Trypanosoma cruzi Tc00.1047053510837.20 (Glutamamyl carboxypeptidase, putative)

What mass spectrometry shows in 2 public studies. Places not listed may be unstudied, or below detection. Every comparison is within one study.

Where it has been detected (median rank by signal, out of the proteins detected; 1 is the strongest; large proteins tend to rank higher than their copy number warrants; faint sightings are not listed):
  epimastigotes; no. 10 of 7500 (1 study)
  trypomastigotes; no. 13 of 3400 (1 study)
  cultured cells; no. 200 of 1900 (1 study)
  amastigotes; no. 470 of 4700 (1 study)
  cultured cells; no. 510 of 1900 (1 study)

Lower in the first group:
  Trypanosoma cruzi CL Brener parasites | amastigote vs epimastigote stage | 34-fold (n=8)